**TG 18:1_18:2_22:0**

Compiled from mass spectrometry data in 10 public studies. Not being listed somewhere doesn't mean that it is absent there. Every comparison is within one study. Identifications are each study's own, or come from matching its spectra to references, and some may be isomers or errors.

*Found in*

* blood plasma (Homo sapiens)  2 studies
* basal ganglia (Mus musculus)  2 studies
* cerebellum (Mus musculus)  2 studies
* cerebral cortex (Mus musculus)  2 studies
* hippocampus (Mus musculus)  2 studies
* hypothalamus (Mus musculus)  2 studies
* medulla (Mus musculus)  2 studies
* midbrain (Mus musculus)  2 studies
* olfactory bulb (Mus musculus)  2 studies
* pons (Mus musculus)  2 studies
* thalamus (Mus musculus)  2 studies
* liver (Homo sapiens)  1 study
* blood plasma (Mus musculus)  1 study
* liver (Mus musculus)  1 study
* inguinal adipose tissue (Mus musculus)  1 study
* perigonadal adipose tissue (Mus musculus)  1 study
* pancreatic tumor cancer cells (Mus musculus)  1 study
* blood plasma (Rattus norvegicus)  1 study

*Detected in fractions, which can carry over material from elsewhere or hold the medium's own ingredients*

* culture medium (Homo sapiens)  1 study
* culture medium (Mus musculus)  1 study

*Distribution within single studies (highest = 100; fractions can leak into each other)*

* Mus musculus: medulla 100, hypothalamus 72, pons 65, hippocampus 55, down to cerebral cortex 18

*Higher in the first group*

* liver of chow-fed mice; hepatocyte-specific Fitm2 knockout vs floxed control: 2.3-fold (n=5)

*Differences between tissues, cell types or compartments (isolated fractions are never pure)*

* brain regions of 92-week-old wild-type C57BL/6N mice; cerebellum vs cerebral cortex: 2.1-fold higher (n=16)
* brain regions of 92-week-old wild-type C57BL/6N mice; hippocampus vs cerebral cortex: 3.2-fold higher (n=16)